# aqr (RNA helicase aquarius), Danio rerio

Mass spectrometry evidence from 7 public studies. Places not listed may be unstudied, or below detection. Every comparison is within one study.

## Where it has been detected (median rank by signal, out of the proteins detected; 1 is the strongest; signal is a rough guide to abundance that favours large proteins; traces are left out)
sperm  no. 990 of 4700 (1 study)
embryo  no. 1800 of 7700 (1 study)
larva  no. 1700 of 6000 (1 study)
larval trunk  no. 1900 of 6800 (1 study)
PAC2 cells  no. 1900 of 6400 (1 study)
atrium  no. 2500 of 5300 (1 study)
liver  no. 2500 of 5200 (1 study)
ventricle  no. 2700 of 5000 (1 study)

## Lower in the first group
zebrafish PAC2 embryonic cell line cultured cells | day 28 (late stationary phase) vs day 4 (early exponential phase) | 2-fold (n=3)
zebrafish PAC2 embryonic cell line cultured cells | day 18 (early stationary phase) vs day 7 (mid-exponential phase) | 1.5-fold (n=3)